== Ribosomal protein S29, putative (Tc00.1047053511015.20), Trypanosoma cruzi ==

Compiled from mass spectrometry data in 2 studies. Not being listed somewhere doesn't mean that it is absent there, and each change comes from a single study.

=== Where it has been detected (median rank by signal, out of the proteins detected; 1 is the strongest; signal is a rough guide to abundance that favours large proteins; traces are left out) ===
amastigotes; rank 480 of 4700 (1 study)
cultured cells; rank 880 of 3200 (1 study)
epimastigotes; rank 1700 of 7500 (1 study)
trypomastigotes; rank 1200 of 3400 (1 study)
cultured cells (Trypanosoma cruzi with Rattus norvegicus); rank 1500 of 3100 (1 study)

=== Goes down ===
metacyclic trypomastigotes vs epimastigotes [Trypanosoma cruzi Sylvio X10 metacyclic trypomastigotes purified from culture vs Trypanosoma cruzi Sylvio X10 epimastigotes from axenic culture]: 2.6× (n=4)
amastigotes vs epimastigotes [Trypanosoma cruzi Sylvio X10 amastigotes purified from infected H9-C2 cardiomyocyte cultures vs Trypanosoma cruzi Sylvio X10 epimastigotes from axenic culture]: 2.1× (n=4)